== Mus musculus 6030458C11Rik (RIKEN cDNA 6030458C11 gene) ==

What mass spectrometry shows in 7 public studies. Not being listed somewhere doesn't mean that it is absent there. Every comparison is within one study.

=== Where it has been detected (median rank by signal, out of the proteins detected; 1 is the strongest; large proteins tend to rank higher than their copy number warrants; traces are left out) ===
- hippocampus [no. 4600 of 8000 (2 studies, 3900 to 5300)]
- neural progenitor cells [no. 4100 of 6300 (1 study)]
- cortex [no. 4500 of 6700 (1 study)]
- ML-1 cells [no. 4900 of 7000 (1 study)]
- IMG microglial cells [no. 5700 of 8300 (1 study)]

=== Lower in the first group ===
- Zbed6 knockout vs wild type [C2C12 mouse myoblast cells]: 1.5-fold